rpsI – 30S ribosomal protein S9, Mycobacteroides abscessus [B1MG80]

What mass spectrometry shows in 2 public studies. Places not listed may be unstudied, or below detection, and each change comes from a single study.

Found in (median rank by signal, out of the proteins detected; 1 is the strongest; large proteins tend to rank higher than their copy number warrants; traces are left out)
• cultured cells	no. 25 of 2700 (1 study)

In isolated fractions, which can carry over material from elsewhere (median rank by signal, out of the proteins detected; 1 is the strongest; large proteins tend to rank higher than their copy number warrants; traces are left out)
• 16HBE14o- cells, microvesicles (Homo sapiens with Mycobacteroides abscessus)	no. 97 of 4500 (1 study)
• cultured cells, extracellular vesicles	no. 16 of 89 (1 study)